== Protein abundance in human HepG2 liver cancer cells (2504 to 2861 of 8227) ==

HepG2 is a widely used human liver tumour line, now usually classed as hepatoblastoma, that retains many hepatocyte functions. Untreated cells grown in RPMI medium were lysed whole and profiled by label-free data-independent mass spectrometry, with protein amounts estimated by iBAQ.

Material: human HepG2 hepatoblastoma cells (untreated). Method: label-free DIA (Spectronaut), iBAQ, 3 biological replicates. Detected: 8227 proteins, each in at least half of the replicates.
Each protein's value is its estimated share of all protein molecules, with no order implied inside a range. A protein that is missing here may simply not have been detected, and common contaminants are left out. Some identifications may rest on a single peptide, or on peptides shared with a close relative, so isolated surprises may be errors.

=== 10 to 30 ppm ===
  AAAS
  ABCF3
  ABHD11
  ABI1
  ABI2
  ABRACL
  ACP2
  ACSS2
  ACTA1
  ADAM10
  ADPGK
  AFG2A
  AHNAK2
  AJUBA
  AK6
  ALDH1A3
  ALG5
  ALKBH5
  AMPD2
  ANAPC7
  AP2A2
  AP3D1
  APLP2
  APOOL
  ARAP1
  ARMC6
  ARSL
  ASF1B
  ATAD1
  ATE1
  ATG5
  ATP2B1
  ATP6V0C
  ATP6V1C1
  ATP6V1H
  ATPAF1
  B4GAT1
  BAIAP2
  BET1
  BMS1
  C8orf82
  CAPG
  CCDC106
  CCDC134
  CCDC50
  CCNK
  CDC27
  CDK2
  CDK9
  CENPP
  CGGBP1
  CHCHD1
  CHEK1
  CHKA
  CHMP6
  CHRAC1
  CIAO1
  CIAO2B
  CKS2
  CLPB
  CLPP
  CLTB
  CMC2
  CMSS1
  CNOT1
  CNOT9
  COQ8A
  CPD
  CPSF1
  CTBP2
  CUL4B
  CWC22
  CYP2W1
  CYRIB
  DCK
  DCTN4
  DCTN5
  DDX28
  DDX39A
  DECR2
  DERL1
  DHRS11
  DHX16
  DHX38
  DNAAF5
  DNAJC2
  DNMT1
  DNTTIP2
  DOCK9
  DPF2
  DYNLRB1
  EDC3
  EHBP1
  EHD4
  EIF4E2
  EMC4
  ENPP1
  EPDR1
  EPS15L1
  ESPN
  ESYT2
  EXOSC9
  FAM107B
  FAM133B
  FAM20B
  FAM32A
  FAM3C
  FASTKD5
  FERMT2
  FIS1
  FKBP11
  FKBP9
  FLOT1
  FLOT2
  FOXRED1
  FUCA1
  GBE1
  GCSH
  GDAP1
  GEMIN5
  GGA2
  GGPS1
  GGT1
  GNL2
  GOLGA2
  GOLGA7
  GPHN
  GPKOW
  GSTM2
  GTPBP1
  GUK1
  GYG1
  HACD2
  HDAC2
  HDHD2
  HELLS
  HIGD2A
  HK1
  HKDC1
  HMGN1
  HSD17B8
  HSPA14
  IGF2
  ISCU
  ITGA2
  ITPKA
  KCTD14
  KHDRBS3
  KLC2
  KPNA1
  KPNA6
  KYNU
  LAMB1
  LAMTOR3
  LARP7
  LEO1
  LIG3
  LIPA
  LMCD1
  LNPK
  LRRC40
  LRRFIP1
  LSR
  LTV1
  MAD1L1
  MAN2A1
  MAP2K4
  MCCC1
  MCEE
  MDP1
  MEAF6
  MEMO1
  METAP1
  MFAP1
  MMAB
  MORF4L1
  MORF4L2
  MPZL1
  MRPL30
  MRPL35
  MRPL52
  MRPS10
  MRPS30
  MTIF2
  MTX1
  MYADM
  MYH14
  NAA20
  NAPG
  NARS2
  NCBP3
  NCK1
  NDC1
  NECAP1
  NECAP2
  NELFB
  NFU1
  NHLRC2
  NIBAN2
  NIPSNAP3A
  NIT1
  NLE1
  NOC3L
  NOL11
  NOL9
  NQO2
  NSUN5
  NT5DC1
  NT5DC2
  NUDT16
  NUDT16L1
  NUP85
  NUP88
  ORMDL2
  OS9
  OSGEP
  OSTF1
  P4HA2
  PAAF1
  PAK1
  PAPOLA
  PIGS
  PIP4K2A
  PIP4K2C
  PITRM1
  PKP3
  PLCG1
  PLD3
  POGLUT1
  POGLUT3
  POLD1
  POLR2A
  POLR2G
  PPIL2
  PPWD1
  PRORP
  PRP4K
  PRPSAP2
  PRR15
  PTBP3
  PTK2
  PUM1
  PWP2
  RABEPK
  RANBP2
  RAP1GDS1
  RBM26
  RBM42
  RDH13
  RETREG3
  RETSAT
  RGN
  RGPD8
  RHOC
  RHOT2
  RIC8A
  RING1
  RMDN1
  RNASET2
  RNF2
  RPP25L
  RPP38
  RPUSD3
  RRAS
  RRP8
  RTF1
  RTKN
  RTN4IP1
  RUNX2
  S100A16
  SALL2
  SAP30BP
  SCARB1
  SCLY
  SEC62
  SEH1L
  SEL1L
  SEPHS2
  SEPTIN8
  SERPINB8
  SERPINB9
  SERPINE1
  SERPINF1
  SF3B5
  SH3BP4
  SIGMAR1
  SIRT5
  SLC1A4
  SLC38A2
  SLK
  SMAP1
  SMARCA1
  SMCHD1
  SNF8
  SORBS3
  SPAG7
  SPRY4
  SQLE
  SRA1
  SRRM1
  STAM
  STUB1
  STXBP2
  STXBP6
  SUMF2
  TARS2
  TBC1D13
  TBCC
  TBCE
  TCEA3
  TEX264
  THOC1
  TIMP3
  TJP1
  TK1
  TMA16
  TMEM109
  TMEM123
  TMEM97
  TMT1B
  TMX3
  TNS3
  TOP2B
  TP53RK
  TPD52
  TRAPPC2L
  TRIM47
  TRIM71
  TRIP10
  TRMT1
  TRMT61A
  TRUB1
  TTC1
  TXLNG
  UBA5
  UBE2A
  UBE2E3
  UBE2O
  UBE2R2
  UBE2V2
  UHRF1
  UTP3
  UTP4
  VTI1B
  WDFY1
  WDR36
  WDR55
  WIPF2
  XPOT
  YAP1
  YRDC
  YTHDF2
  ZC3H11A
  ZC3H14
  ZFPL1
  ZNF326
  ZNF622
  ZW10